**WHI4, Protein WHI4, Saccharomyces cerevisiae**

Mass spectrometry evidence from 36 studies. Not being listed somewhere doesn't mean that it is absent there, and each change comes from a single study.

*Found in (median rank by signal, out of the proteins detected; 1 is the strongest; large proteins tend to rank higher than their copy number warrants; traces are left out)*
cultured cells  #2100 of 3900 (29 studies, middle half 1700 to 2400)

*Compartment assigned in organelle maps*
cytosol  yeast cells

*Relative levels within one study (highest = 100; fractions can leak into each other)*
fractions of cultured cells: crude membranes 100, whole 79, carbonate-washed membranes 63, ER membranes, Rtn1 immunoisolation 35

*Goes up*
42 °C for 60 min vs 25 °C, wild type, in Saccharomyces cerevisiae cells: 2.2x (n=3)
42 °C for 60 min vs 25 °C, Hsf1-depleted Msn2/4-deleted cells, in Saccharomyces cerevisiae cells: 4.2x (n=3)
37 °C for 60 min vs 25 °C, Hsf1-depleted Msn2/4-deleted cells, in Saccharomyces cerevisiae cells: 4.8x (n=3)
Hsf1 depletion with Msn2/Msn4 deletion vs wild type, at 37 °C for 60 min, in Saccharomyces cerevisiae cells: 4.1x (n=3); this study has 3 more such comparisons

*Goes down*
tunicamycin (4 h) vs untreated, in wild-type Saccharomyces cerevisiae cells grown in SCD medium: 2.3x (n=4)
Zeocin vs untreated, in wild-type cells, in chromatin fraction of alpha-factor G1-arrested Saccharomyces cerevisiae cells: 1.3x (n=3)
desiccated and rehydrated soluble fraction vs total lysate, in clarified lysate of Saccharomyces cerevisiae BY4742 cells from log-phase culture: 2.7x (n=3)
2 ug/ml tunicamycin (3 h) vs untreated, in whole-cell homogenate of Saccharomyces cerevisiae (strain SSY122) cells grown in SCD medium: 2.3x (n=3)

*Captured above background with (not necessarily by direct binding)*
Tpk2-TurboID pull-down vs wild type without TurboID, in streptavidin pull-downs from Saccharomyces cerevisiae cells: 3.5x (n=2)

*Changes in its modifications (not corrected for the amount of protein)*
S13 phosphorylation (Q07655): nitrogen starvation vs exponential growth, wild type, in Saccharomyces cerevisiae wild-type cells grown in synthetic dextrose complete medium: 2x lower (n=6)
S2 phosphorylation (Q07655): rapamycin for 1 h vs untreated, in npr1 deletion cells, in Saccharomyces cerevisiae cells grown in synthetic dextrose complete medium: 1.7x lower (n=3)
S2 phosphorylation (Q07655): nitrogen starvation vs exponential growth, wild type, in Saccharomyces cerevisiae wild-type cells grown in synthetic dextrose complete medium: 1.8x lower (n=6)
S22 phosphorylation (Q07655): PKA inhibitor vs untreated, in exponential growth, in Saccharomyces cerevisiae cells grown in SD medium: 2.8x higher (n=3)
S22 phosphorylation (Q07655): starvation vs exponential growth, in Saccharomyces cerevisiae BY4741 cells: 5.8x lower (n=2)
S236 phosphorylation (Q07655): starvation vs exponential growth, in Saccharomyces cerevisiae BY4741 cells: 7.1x lower (n=2)
S248 phosphorylation (Q07655): nitrogen starvation vs exponential growth, wild type, in Saccharomyces cerevisiae wild-type cells grown in synthetic dextrose complete medium: 1.9x higher (n=6)
S25 phosphorylation (Q07655): rim15 deletion vs wild type, both treated with rapamycin for 1 h, in Saccharomyces cerevisiae cells grown in synthetic dextrose complete medium: 2.5x lower (n=3)
S25 phosphorylation (Q07655): rapamycin for 1 h vs untreated, in npr1 deletion cells, in Saccharomyces cerevisiae cells grown in synthetic dextrose complete medium: 2x higher (n=3)
S251 phosphorylation (Q07655): nitrogen starvation vs exponential growth, wild type, in Saccharomyces cerevisiae wild-type cells grown in synthetic dextrose complete medium: 1.7x higher (n=6)
S274 phosphorylation (Q07655): nitrogen starvation vs exponential growth, wild type, in Saccharomyces cerevisiae wild-type cells grown in synthetic dextrose complete medium: 1.8x higher (n=6)
S274 phosphorylation (Q07655): starvation vs exponential growth, in Saccharomyces cerevisiae BY4741 cells: 1.7x higher (n=2)
S283 phosphorylation (Q07655): heat shock vs exponential growth, both untreated, in Saccharomyces cerevisiae cells grown in SD medium: 3.5x lower (n=3)
S283 phosphorylation (Q07655): starvation vs exponential growth, in Saccharomyces cerevisiae BY4741 cells: 1.6x higher (n=2)
S308 phosphorylation (Q07655): rim15 deletion vs wild type, both treated with rapamycin for 1 h, in Saccharomyces cerevisiae cells grown in synthetic dextrose complete medium: 4.7x lower (n=3)
S308 phosphorylation (Q07655): nitrogen starvation vs exponential growth, wild type, in Saccharomyces cerevisiae wild-type cells grown in synthetic dextrose complete medium: 2x lower (n=6)
S31 phosphorylation (Q07655): nitrogen starvation vs exponential growth, wild type, in Saccharomyces cerevisiae wild-type cells grown in synthetic dextrose complete medium: 4x higher (n=6)
S43 phosphorylation (Q07655): nitrogen starvation vs exponential growth, wild type, in Saccharomyces cerevisiae wild-type cells grown in synthetic dextrose complete medium: 2.3x lower (n=6)
S487 phosphorylation (Q07655): rapamycin for 1 h vs untreated, in npr1 deletion cells, in Saccharomyces cerevisiae cells grown in synthetic dextrose complete medium: 1.7x higher (n=3)
S632 phosphorylation (Q07655): nitrogen starvation vs exponential growth, wild type, in Saccharomyces cerevisiae wild-type cells grown in synthetic dextrose complete medium: 1.6x higher (n=6)
S634 phosphorylation (Q07655): nitrogen starvation vs exponential growth, wild type, in Saccharomyces cerevisiae wild-type cells grown in synthetic dextrose complete medium: 1.5x higher (n=6)